## CHLRE_17g715350v5, Arf-GAP domain-containing protein, Chlamydomonas reinhardtii

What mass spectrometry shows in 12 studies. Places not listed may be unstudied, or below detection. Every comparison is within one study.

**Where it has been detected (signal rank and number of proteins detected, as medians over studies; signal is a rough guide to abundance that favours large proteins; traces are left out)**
• cultured cells  no. 1000 of 2700 (11 studies, middle half 930 to 1400)

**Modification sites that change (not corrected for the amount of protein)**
• S137 phosphorylation (CHLRE_17g715350v5): high light for 24 h vs normal light — Chlamydomonas reinhardtii cells grown photoautotrophically in TP medium (strains CC-124, CC-125 and CC-4375 IFT46::YFP) — 1.9x higher (n=12)
• S263 phosphorylation (CHLRE_17g715350v5): high light for 24 h vs normal light — Chlamydomonas reinhardtii cells grown photoautotrophically in TP medium (strains CC-124, CC-125 and CC-4375 IFT46::YFP) — 2.1x higher (n=12)
• S306 phosphorylation (CHLRE_17g715350v5): PetD ΔN vs wild type — Chlamydomonas reinhardtii cells — 3.4x higher (n=4)
• S384 phosphorylation (CHLRE_17g715350v5): PetD ΔN vs wild type — Chlamydomonas reinhardtii cells — 13x higher (n=4)
• S390 phosphorylation (CHLRE_17g715350v5): high light for 24 h vs normal light — Chlamydomonas reinhardtii cells grown photoautotrophically in TP medium (strains CC-124, CC-125 and CC-4375 IFT46::YFP) — 2x higher (n=12)